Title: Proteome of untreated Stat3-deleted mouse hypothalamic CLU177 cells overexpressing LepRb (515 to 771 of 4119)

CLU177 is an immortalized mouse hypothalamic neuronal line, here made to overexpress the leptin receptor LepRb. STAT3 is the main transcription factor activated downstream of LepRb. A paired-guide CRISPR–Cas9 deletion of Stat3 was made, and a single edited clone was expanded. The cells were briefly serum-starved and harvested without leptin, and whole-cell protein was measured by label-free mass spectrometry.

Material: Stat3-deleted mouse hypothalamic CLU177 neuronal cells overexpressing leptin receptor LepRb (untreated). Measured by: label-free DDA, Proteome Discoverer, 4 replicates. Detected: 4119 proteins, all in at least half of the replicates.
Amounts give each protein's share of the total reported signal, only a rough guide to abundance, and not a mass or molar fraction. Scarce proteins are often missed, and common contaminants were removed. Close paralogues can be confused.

  Fbl (rRNA 2'-O-methyltransferase fibrillarin)	0.038%
  Arpc2 (Actin-related protein 2/3 complex subunit 2)	0.038%
  Thumpd3 (tRNA (guanine(6)-N(2))-methyltransferase THUMP3)	0.038%
  Lonp1 (Lon protease homolog, mitochondrial)	0.038%
  Eef1b (Elongation factor 1-beta)	0.038%
  Nup35 (Nucleoporin NUP35)	0.038%
  Tgm2 (Protein-glutamine gamma-glutamyltransferase 2)	0.038%
  Hp1bp3 (Heterochromatin protein 1-binding protein 3)	0.038%
  Mapk1 (Mitogen-activated protein kinase 1)	0.038%
  Hmga1 (High mobility group protein HMG-I/HMG-Y)	0.038%
  Rdx (Radixin)	0.038%
  Smc4 (Structural maintenance of chromosomes protein 4)	0.038%
  Fdps (Farnesyl pyrophosphate synthase)	0.037%
  Dbn1 (Drebrin)	0.037%
  Pgrmc1 (Membrane-associated progesterone receptor component 1)	0.037%
  Nolc1 (Nucleolar and coiled-body phosphoprotein 1)	0.037%
  Dap3 (Small ribosomal subunit protein mS29)	0.037%
  Dnm1l (Dynamin-1-like protein)	0.037%
  Atp5f1c (ATP synthase F(1) complex subunit gamma, mitochondrial)	0.037%
  Capza2 (F-actin-capping protein subunit alpha-2)	0.037%
  Rassf1 (Ras association domain-containing protein 1)	0.037%
  Eif5b (Eukaryotic translation initiation factor 5B)	0.036%
  Rpl35a (Large ribosomal subunit protein eL33)	0.036%
  Snu13 (NHP2-like protein 1)	0.036%
  Rps27a (Ubiquitin-ribosomal protein eS31 fusion protein)	0.036%
  Hnrnph1 (Heterogeneous nuclear ribonucleoprotein H)	0.036%
  Sf3a1 (Splicing factor 3A subunit 1)	0.036%
  Ybx3 (Y-box-binding protein 3)	0.036%
  Ruvbl2 (RuvB-like 2)	0.036%
  D8Ertd738e (Leydig cell tumor 10 kDa protein homolog)	0.036%
  G3bp2 (Ras GTPase-activating protein-binding protein 2)	0.036%
  Rpl37a (Large ribosomal subunit protein eL43)	0.036%
  Abce1 (ATP-binding cassette sub-family E member 1)	0.036%
  Prdx4 (Peroxiredoxin-4)	0.036%
  Hprt1 (Hypoxanthine-guanine phosphoribosyltransferase)	0.036%
  Hars1 (Histidine--tRNA ligase, cytoplasmic)	0.036%
  Psmd6 (26S proteasome non-ATPase regulatory subunit 6)	0.036%
  Smchd1 (Structural maintenance of chromosomes flexible hinge domain-containing protein 1)	0.035%
  Smc3 (Structural maintenance of chromosomes protein 3)	0.035%
  Eif3f (Eukaryotic translation initiation factor 3 subunit F)	0.035%
  Col12a1 (Collagen alpha-1(XII) chain)	0.035%
  Snrnp70 (U1 small nuclear ribonucleoprotein 70 kDa)	0.035%
  Cttn (Src substrate cortactin)	0.035%
  Acin1 (Apoptotic chromatin condensation inducer in the nucleus)	0.035%
  Ube2k (Ubiquitin-conjugating enzyme E2 K)	0.035%
  Actr2 (Actin-related protein 2)	0.035%
  Eif3d (Eukaryotic translation initiation factor 3 subunit D)	0.035%
  Sf3b3 (Splicing factor 3B subunit 3)	0.035%
  Strap (Serine-threonine kinase receptor-associated protein)	0.034%
  Mta2 (Metastasis-associated protein MTA2)	0.034%
  Pdap1 (28 kDa heat- and acid-stable phosphoprotein)	0.034%
  Nop58 (Nucleolar protein 58)	0.034%
  Gstm1 (Glutathione S-transferase Mu 1)	0.034%
  Baz1b (Tyrosine-protein kinase BAZ1B)	0.034%
  Lamp2 (Lysosome-associated membrane glycoprotein 2)	0.034%
  Psmd3 (26S proteasome non-ATPase regulatory subunit 3)	0.034%
  Tcea1 (Transcription elongation factor A protein 1)	0.034%
  Pitrm1 (Presequence protease, mitochondrial)	0.034%
  Rpl29 (Large ribosomal subunit protein eL29)	0.034%
  Aacs (Acetoacetyl-CoA synthetase)	0.034%
  Acta2 (Actin, aortic smooth muscle)	0.034%
  Tfrc (Transferrin receptor protein 1)	0.034%
  Lamp1 (Lysosome-associated membrane glycoprotein 1)	0.033%
  Dpysl3 (Dihydropyrimidinase-related protein 3)	0.033%
  Metap2 (Methionine aminopeptidase 2)	0.033%
  G6pdx (Glucose-6-phosphate 1-dehydrogenase X)	0.033%
  Thrap3 (Thyroid hormone receptor-associated protein 3)	0.033%
  Uap1l1 (UDP-N-acetylhexosamine pyrophosphorylase-like protein 1)	0.033%
  Eif3h (Eukaryotic translation initiation factor 3 subunit H)	0.033%
  Mrc2 (C-type mannose receptor 2)	0.033%
  Rnh1 (Ribonuclease inhibitor)	0.033%
  Pdlim1 (PDZ and LIM domain protein 1)	0.033%
  RTRAF (RNA transcription, translation and transport factor protein)	0.033%
  Ubxn1 (UBX domain-containing protein 1)	0.033%
  Rpl38 (Large ribosomal subunit protein eL38)	0.033%
  Ezr (Ezrin)	0.032%
  Rfc4 (Replication factor C subunit 4)	0.032%
  Hsd17b12 (Very-long-chain 3-oxoacyl-CoA reductase)	0.032%
  Otub1 (Ubiquitin thioesterase OTUB1)	0.032%
  Cox4i1 (Cytochrome c oxidase subunit 4 isoform 1, mitochondrial)	0.032%
  Plxnb2 (Plexin-B2)	0.032%
  Smc1a (Structural maintenance of chromosomes protein 1A)	0.032%
  Ruvbl1 (RuvB-like 1)	0.032%
  Rbm39 (RNA-binding protein 39)	0.032%
  Pla2g4a (Cytosolic phospholipase A2)	0.032%
  Anln (Anillin)	0.032%
  Son (Protein SON)	0.031%
  Racgap1 (Rac GTPase-activating protein 1)	0.031%
  Lpp (Lipoma-preferred partner homolog)	0.031%
  Uso1 (General vesicular transport factor p115)	0.031%
  Vapa (Vesicle-associated membrane protein-associated protein A)	0.031%
  Tnpo1 (Transportin-1)	0.031%
  Vat1 (Synaptic vesicle membrane protein VAT-1 homolog)	0.031%
  Pdha1 (Pyruvate dehydrogenase E1 component subunit alpha, somatic form, mitochondrial)	0.031%
  Rab2a (Ras-related protein Rab-2A)	0.031%
  U2af1 (Splicing factor U2AF 35 kDa subunit)	0.031%
  Prkcsh (Glucosidase 2 subunit beta)	0.031%
  Ilf2 (Interleukin enhancer-binding factor 2)	0.031%
  Psmd5 (26S proteasome non-ATPase regulatory subunit 5)	0.031%
  Adss2 (Adenylosuccinate synthetase isozyme 2)	0.031%
  Anxa7 (Annexin A7)	0.031%
  Thop1 (Thimet oligopeptidase)	0.031%
  Snrpd3 (Small nuclear ribonucleoprotein Sm D3)	0.031%
  Fkbp9 (Peptidyl-prolyl cis-trans isomerase FKBP9)	0.031%
  Ubr4 (E3 ubiquitin-protein ligase UBR4)	0.031%
  Aimp2 (Aminoacyl tRNA synthase complex-interacting multifunctional protein 2)	0.031%
  Csnk2a1 (Casein kinase II subunit alpha)	0.031%
  Pak2 (Serine/threonine-protein kinase PAK 2)	0.03%
  Apex1 (DNA repair nuclease/redox regulator APEX1)	0.03%
  Tpm2 (Tropomyosin beta chain)	0.03%
  Acat2 (Acetyl-CoA acetyltransferase, cytosolic)	0.03%
  Ctnnb1 (Catenin beta-1)	0.03%
  Dpp3 (Dipeptidyl peptidase 3)	0.03%
  Rac1 (Ras-related C3 botulinum toxin substrate 1)	0.03%
  Pfas (Phosphoribosylformylglycinamidine synthase)	0.03%
  Npepps (Puromycin-sensitive aminopeptidase)	0.03%
  Anxa4 (Annexin A4)	0.03%
  Tufm (Elongation factor Tu, mitochondrial)	0.03%
  Akr1a1 (Aldo-keto reductase family 1 member A1)	0.029%
  Hmgcs1 (Hydroxymethylglutaryl-CoA synthase, cytoplasmic)	0.029%
  Mat2a (S-adenosylmethionine synthase isoform type-2)	0.029%
  Ak2 (Adenylate kinase 2, mitochondrial)	0.029%
  Supt6h (Transcription elongation factor SPT6)	0.029%
  Fkbp3 (Peptidyl-prolyl cis-trans isomerase FKBP3)	0.029%
  Ddost (Dolichyl-diphosphooligosaccharide--protein glycosyltransferase 48 kDa subunit)	0.029%
  Idh1 (Isocitrate dehydrogenase [NADP] cytoplasmic)	0.029%
  Bzw1 (eIF5-mimic protein 2)	0.029%
  Atp5pb (ATP synthase peripheral stalk subunit b, mitochondrial)	0.029%
  Dek (Protein DEK)	0.029%
  Uggt1 (UDP-glucose:glycoprotein glucosyltransferase 1)	0.029%
  Acot7 (Cytosolic acyl coenzyme A thioester hydrolase)	0.029%
  U2surp (U2 snRNP-associated SURP motif-containing protein)	0.029%
  Ddx39a (ATP-dependent RNA helicase DDX39A)	0.029%
  H1-0 (Histone H1.0)	0.029%
  Tmpo (Lamina-associated polypeptide 2, isoforms alpha/zeta)	0.029%
  Psmd7 (26S proteasome non-ATPase regulatory subunit 7)	0.029%
  Glo1 (Lactoylglutathione lyase)	0.028%
  Arf4 (ADP-ribosylation factor 4)	0.028%
  Pacsin2 (Protein kinase C and casein kinase substrate in neurons protein 2)	0.028%
  Cast (Calpastatin)	0.028%
  Lmf2 (Lipase maturation factor 2)	0.028%
  Prrc2c (Protein PRRC2C)	0.028%
  Glrx3 (Glutaredoxin-3)	0.028%
  Mtco2 (Cytochrome c oxidase subunit 2)	0.028%
  Cars1 (Cysteine--tRNA ligase, cytoplasmic)	0.028%
  Gls (Glutaminase kidney isoform, mitochondrial)	0.028%
  Rps27 (Small ribosomal subunit protein eS27)	0.028%
  Pdhb (Pyruvate dehydrogenase E1 component subunit beta, mitochondrial)	0.028%
  Fh (Fumarate hydratase, mitochondrial)	0.028%
  Lamb1 (Laminin subunit beta-1)	0.027%
  Prdx5 (Peroxiredoxin-5, mitochondrial)	0.027%
  Bag6 (Large proline-rich protein BAG6)	0.027%
  Csrp1 (Cysteine and glycine-rich protein 1)	0.027%
  Slc25a24 (Mitochondrial adenyl nucleotide antiporter SLC25A24)	0.027%
  Cyb5a (Cytochrome b5)	0.027%
  Psma6 (Proteasome subunit alpha type-6)	0.027%
  Ap2m1 (AP-2 complex subunit mu)	0.027%
  Ddx46 (Probable ATP-dependent RNA helicase DDX46)	0.027%
  Uba2 (SUMO-activating enzyme subunit 2)	0.027%
  Nsfl1c (NSFL1 cofactor p47)	0.027%
  Idh2 (Isocitrate dehydrogenase [NADP], mitochondrial)	0.027%
  Sugt1 (Protein SGT1 homolog)	0.027%
  Pes1 (Pescadillo homolog)	0.026%
  Rpl36a (Large ribosomal subunit protein eL42)	0.026%
  Acaa1a (3-ketoacyl-CoA thiolase A, peroxisomal)	0.026%
  Huwe1 (E3 ubiquitin-protein ligase HUWE1)	0.026%
  Got1 (Aspartate aminotransferase, cytoplasmic)	0.026%
  Ipo7 (Importin-7)	0.026%
  Napa (Alpha-soluble NSF attachment protein)	0.026%
  Psmd12 (26S proteasome non-ATPase regulatory subunit 12)	0.026%
  Samm50 (Sorting and assembly machinery component 50 homolog)	0.026%
  Bub3 (Mitotic checkpoint protein BUB3)	0.026%
  Atxn10 (Ataxin-10)	0.026%
  Rbm14 (RNA-binding protein 14)	0.026%
  Eif4g2 (Eukaryotic translation initiation factor 4 gamma 2)	0.026%
  Tomm70 (Mitochondrial import receptor subunit TOM70)	0.026%
  Ubap2l (Ubiquitin-associated protein 2-like)	0.026%
  Ncapd2 (Condensin complex subunit 1)	0.026%
  Atp6v1a (V-type proton ATPase catalytic subunit A)	0.026%
  Phldb1 (Pleckstrin homology-like domain family B member 1)	0.025%
  S100a11 (Protein S100-A11)	0.025%
  Rrm1 (Ribonucleoside-diphosphate reductase large subunit)	0.025%
  Samhd1 (Deoxynucleoside triphosphate triphosphohydrolase SAMHD1)	0.025%
  Rbbp7 (Histone-binding protein RBBP7)	0.025%
  Hnrnpul2 (Heterogeneous nuclear ribonucleoprotein U-like protein 2)	0.025%
  Gatd3 (Glutamine amidotransferase-like class 1 domain-containing protein 3, mitochondrial)	0.025%
  Park7 (Parkinson disease protein 7 homolog)	0.025%
  Arcn1 (Coatomer subunit delta)	0.025%
  Igfbp7 (Insulin-like growth factor-binding protein 7)	0.025%
  Ndufs1 (NADH-ubiquinone oxidoreductase 75 kDa subunit, mitochondrial)	0.025%
  Cdh2 (Cadherin-2)	0.025%
  Arpc4 (Actin-related protein 2/3 complex subunit 4)	0.025%
  Me1 (NADP-dependent malic enzyme)	0.025%
  Bpnt1 (3'(2'),5'-bisphosphate nucleotidase 1)	0.025%
  Myl6 (Myosin light polypeptide 6)	0.025%
  Gpd2 (Glycerol-3-phosphate dehydrogenase, mitochondrial)	0.025%
  Cops2 (COP9 signalosome complex subunit 2)	0.025%
  Get3 (ATPase GET3)	0.025%
  Thbs1 (Thrombospondin-1)	0.025%
  Acaca (Acetyl-CoA carboxylase 1)	0.024%
  Cops4 (COP9 signalosome complex subunit 4)	0.024%
  Abcf1 (ATP-binding cassette sub-family F member 1)	0.024%
  Copb2 (Coatomer subunit beta')	0.024%
  Sgta (Small glutamine-rich tetratricopeptide repeat-containing protein alpha)	0.024%
  Ddx39b (Spliceosome RNA helicase Ddx39b)	0.024%
  Ehd2 (EH domain-containing protein 2)	0.024%
  Psmb1 (Proteasome subunit beta type-1)	0.024%
  Emd (Emerin)	0.024%
  Tbcb (Tubulin-folding cofactor B)	0.024%
  Clip1 (CAP-Gly domain-containing linker protein 1)	0.024%
  Dnajc10 (DnaJ homolog subfamily C member 10)	0.024%
  Dld (Dihydrolipoyl dehydrogenase, mitochondrial)	0.024%
  Slc3a2 (Amino acid transporter heavy chain SLC3A2)	0.024%
  Bclaf1 (Bcl-2-associated transcription factor 1)	0.024%
  Gfus (GDP-L-fucose synthase)	0.024%
  Chmp4b (Charged multivesicular body protein 4b)	0.023%
  Hadhb (Trifunctional enzyme subunit beta, mitochondrial)	0.023%
  Ktn1 (Kinectin)	0.023%
  Dctn2 (Dynactin subunit 2)	0.023%
  Acot9 (Acyl-coenzyme A thioesterase 9, mitochondrial)	0.023%
  Raver1 (Ribonucleoprotein PTB-binding 1)	0.023%
  Basp1 (Brain acid soluble protein 1)	0.023%
  Tcerg1 (Transcription elongation regulator 1)	0.023%
  Mrto4 (mRNA turnover protein 4 homolog)	0.023%
  Btf3l4 (Transcription factor BTF3 homolog 4)	0.023%
  Maoa (Amine oxidase [flavin-containing] A)	0.023%
  Epb41l3 (Band 4.1-like protein 3)	0.023%
  Mtdh (Protein LYRIC)	0.023%
  Arhgap1 (Rho GTPase-activating protein 1)	0.023%
  Farsb (Phenylalanine--tRNA ligase beta subunit)	0.023%
  H1-2 (Histone H1.2)	0.023%
  Lima1 (LIM domain and actin-binding protein 1)	0.023%
  Eif2a (Eukaryotic translation initiation factor 2A)	0.023%
  Shmt1 (Serine hydroxymethyltransferase, cytosolic)	0.023%
  Aifm1 (Apoptosis-inducing factor 1, mitochondrial)	0.023%
  Nmt1 (Glycylpeptide N-tetradecanoyltransferase 1)	0.023%
  Pdcd11 (Protein RRP5 homolog)	0.023%
  Twf1 (Twinfilin-1)	0.023%
  Atp6v1b2 (V-type proton ATPase subunit B, brain isoform)	0.023%
  Psma3 (Proteasome subunit alpha type-3)	0.023%
  S100a4 (Protein S100-A4)	0.023%
  Champ1 (Chromosome alignment-maintaining phosphoprotein 1)	0.023%
  Arpc5 (Actin-related protein 2/3 complex subunit 5)	0.023%
  Usp9x (Ubiquitin carboxyl-terminal hydrolase 9X)	0.023%
  Hnrnpll (Heterogeneous nuclear ribonucleoprotein L-like)	0.023%
  Tmed10 (Transmembrane emp24 domain-containing protein 10)	0.022%
  Ehmt2 (Histone-lysine N-methyltransferase EHMT2)	0.022%
  Actbl2 (Beta-actin-like protein 2)	0.022%
  Ewsr1 (RNA-binding protein EWS)	0.022%
  Tmod2 (Tropomodulin-2)	0.022%
  Ftl1 (Ferritin light chain 1)	0.022%
  Pafah1b1 (Platelet-activating factor acetylhydrolase IB subunit beta)	0.022%
  Psma5 (Proteasome subunit alpha type-5)	0.022%
  Srsf10 (Serine/arginine-rich splicing factor 10)	0.022%
  Sun2 (SUN domain-containing protein 2)	0.022%
  Skp1 (S-phase kinase-associated protein 1)	0.022%
  Hnrnpdl (Heterogeneous nuclear ribonucleoprotein D-like)	0.022%